Title: Rattus norvegicus Aoc3 (Amine oxidase [copper-containing] 3) [O08590]

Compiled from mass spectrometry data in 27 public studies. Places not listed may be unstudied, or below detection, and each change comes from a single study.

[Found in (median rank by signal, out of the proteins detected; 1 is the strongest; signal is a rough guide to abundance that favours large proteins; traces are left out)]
• lung; #320 of 6400 (2 studies, 310 to 320)
• cochlea; #180 of 2000 (1 study)
• left atrium; #400 of 5600 (1 study)
• colon; #230 of 1800 (1 study)
• right atrium; #410 of 5700 (1 study)
• biotube graft; #260 of 1600 (1 study)
• right ventricle; #740 of 5300 (1 study)
• cardiomyocyte-neuron co-culture; #590 of 2500 (1 study)
• left ventricle; #870 of 5400 (1 study)
• heart left ventricle; #840 of 3400 (3 studies, 370 to 1000)
• testis; #980 of 2900 (2 studies, 770 to 1200)
• heart; #850 of 2000 (8 studies, middle half 770 to 1000)
• skeletal muscle; #820 of 1700 (1 study)
• muscle; #900 of 1400 (1 study)
• ovary; #1300 of 2300 (1 study)
• heart ventricle; #1300 of 2100 (1 study)
• submandibular gland; #1900 of 4700 (1 study)
• spleen; #1600 of 2600 (1 study)
• lateral septum; #2200 of 3800 (1 study)
• kidney; #3400 of 7600 (2 studies, 2900 to 3900)
• kidney tubules; #4100 of 5900 (1 study)
• glomerulus; #4300 of 6200 (1 study)

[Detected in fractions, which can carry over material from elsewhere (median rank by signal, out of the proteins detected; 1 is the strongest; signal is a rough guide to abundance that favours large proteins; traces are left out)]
• NCI-H358 cells in decellularized lung scaffold, extracellular matrix extract (Homo sapiens with Rattus norvegicus); #800 of 3000 (1 study)

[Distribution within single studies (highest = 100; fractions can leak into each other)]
• right atrium 100, left atrium 96, right ventricle 51, left ventricle 36
• lung 100, testis 37, skeletal muscle 26, heart 18, down to kidney 3
• microvascular fragment spheroids 100, angiotumoroids 13

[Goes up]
• Tbx18 transduction vs GFP transduction, in neonatal rat ventricular myocytes in culture: 1.4× (n=5)

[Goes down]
• angiotumoroid (tumor cells plus microvascular fragments) vs microvascular fragment spheroid, in angiotumoroids of primary rat breast tumor cells co-cultured with adipose-derived microvascular fragments in low-attachment culture vs spheroids of rat adipose-derived microvascular fragments grown in low-attachment culture: 7.1× (n=4)
• TNBS-induced ulcerative colitis vs untreated control, in colon tissue of rats: 2.1× (n=3)

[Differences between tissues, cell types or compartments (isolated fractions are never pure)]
• kidney vs lung, in Rattus norvegicus: 34× lower (n=8, technical repeats)
• left atrium vs left ventricle, in heart tissue of rats: 2.6× higher (n=3)
• right atrium vs right ventricle, in heart tissue of rats: 2× higher (n=3)